== SAOUHSC_00610, DUF1934 family protein, Staphylococcus aureus ==

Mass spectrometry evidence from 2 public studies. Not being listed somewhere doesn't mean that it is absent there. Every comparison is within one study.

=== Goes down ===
• ciprofloxacin-resistant Staphylococcus aureus (strain NCTC 8325 background) | A549 cell infection environment vs TSB medium | 2× (n=3)
• ciprofloxacin-sensitive Staphylococcus aureus (strain NCTC 8325 background) | A549 cell infection environment vs TSB medium | 2.1× (n=3)
• Staphylococcus aureus USA300 JE2 strains grown in Mueller-Hinton broth | monensin-resistant mutant 2 vs susceptible parent strain | 1.4× (n=2)
• Staphylococcus aureus USA300 JE2 strains grown in Mueller-Hinton broth | monensin-resistant mutant 4 vs susceptible parent strain | 1.4× (n=2)